**dps DNA-binding stress protein, Pseudomonas putida**

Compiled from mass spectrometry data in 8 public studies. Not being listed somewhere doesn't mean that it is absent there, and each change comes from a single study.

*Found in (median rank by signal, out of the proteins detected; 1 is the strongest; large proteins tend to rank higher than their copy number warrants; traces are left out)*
  cultured cells: rank 210 of 2100 (8 studies, middle half 90 to 260)

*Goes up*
  rhamnolipid-producing Pseudomonas putida JAG1 (KT2440 derivative) cells grown in M9 mineral medium | acetate vs glucose as sole carbon source | 1.5× (n=5)

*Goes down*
  engineered Pseudomonas putida KT2440 strain grown in M9 minimal medium | p-coumarate added to D-alanine and L-malate vs D-alanine and L-malate alone | 1.8× (n=3)
  Pseudomonas putida KT2440 strain HGL0496 cultured in M9 glucose medium | isoprenol vs no isoprenol | 2.5× (n=3)
  Pseudomonas putida KT2440 strain HGL0500 cultured in M9 glucose medium | isoprenol vs no isoprenol | 2.8× (n=3)
  Pseudomonas putida KT2440 strain HGL0638 cultured in M9 glucose medium | isoprenol vs no isoprenol | 2.6× (n=3)
  Pseudomonas putida KT2440 strain HGL0640 cultured in M9 glucose medium | isoprenol vs no isoprenol | 1.8× (n=3)